## Pseudomonas aeruginosa exaC (NAD+ dependent acetaldehyde dehydrogenase)

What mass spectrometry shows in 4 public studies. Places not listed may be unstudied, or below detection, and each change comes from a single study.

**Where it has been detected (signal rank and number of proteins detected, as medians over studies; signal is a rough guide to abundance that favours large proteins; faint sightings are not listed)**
* intracellular in epithelial cells (Pseudomonas aeruginosa with Homo sapiens)  #580 of 4200 (1 study)

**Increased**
* Pseudomonas aeruginosa UCBPP-PA14 cells in MOPS minimal medium | transition to carbon starvation (immediately after switch) vs 48 h nitrogen starvation | 2.4x (n=4)
* Pseudomonas aeruginosa UCBPP-PA14 cells in MOPS minimal medium | 24 h carbon starvation (after nitrogen starvation) vs 48 h nitrogen starvation | 3.9x (n=4)

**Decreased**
* Pseudomonas aeruginosa clinical isolate LESB58 grown in cation-adjusted Mueller-Hinton broth | hydrogen peroxide (2 h) vs untreated 2 h control | 2.3x (n=4)

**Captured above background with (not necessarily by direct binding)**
* streptavidin enrichments of D3 probe-labelled proteins from Pseudomonas aeruginosa PAO1 cells | 50 µM D3 probe enrichment vs DMSO | 2.4x (n=4)